## lpp20 LPP20 lipoprotein in Helicobacter pylori

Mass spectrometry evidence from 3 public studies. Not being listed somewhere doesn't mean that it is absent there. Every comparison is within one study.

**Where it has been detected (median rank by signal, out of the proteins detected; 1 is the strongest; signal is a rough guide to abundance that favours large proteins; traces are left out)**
  cultured cells	no. 39 of 1100 (3 studies, 21 to 58)

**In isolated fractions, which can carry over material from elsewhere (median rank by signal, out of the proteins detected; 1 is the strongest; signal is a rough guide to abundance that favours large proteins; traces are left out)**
  cultured cells, shaving supernatant	no. 220 of 800 (1 study)

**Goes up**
  shaving supernatant of live Helicobacter pylori strain J99 cells | trypsin shaving vs no trypsin, 10 min, unfixed cells | 6.4× (n=4)
  shaving supernatant of live Helicobacter pylori strain J99 cells | trypsin shaving vs no trypsin, 20 min, unfixed cells | 7.4× (n=4)
  shaving supernatant of live Helicobacter pylori strain J99 cells | trypsin shaving vs no trypsin, 30 min, unfixed cells | 4.9× (n=4)
  shaving supernatant of live Helicobacter pylori strain J99 cells | trypsin shaving vs no trypsin, 10 min, PFA-fixed cells | 13× (n=4); this study has 2 more such comparisons